Haloferax volcanii ddh – D-2-hydroxyacid dehydrogenase (NADP

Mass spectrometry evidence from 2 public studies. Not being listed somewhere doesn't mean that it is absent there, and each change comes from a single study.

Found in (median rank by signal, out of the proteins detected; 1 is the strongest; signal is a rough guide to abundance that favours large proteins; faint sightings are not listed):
- cultured cells | #370 of 2200 (1 study)

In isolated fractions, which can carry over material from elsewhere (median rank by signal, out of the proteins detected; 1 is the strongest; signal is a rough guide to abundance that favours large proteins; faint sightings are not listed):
- cultured cells, soluble fraction | #270 of 2200 (1 study)
- cultured cells, membranes | #460 of 2200 (1 study)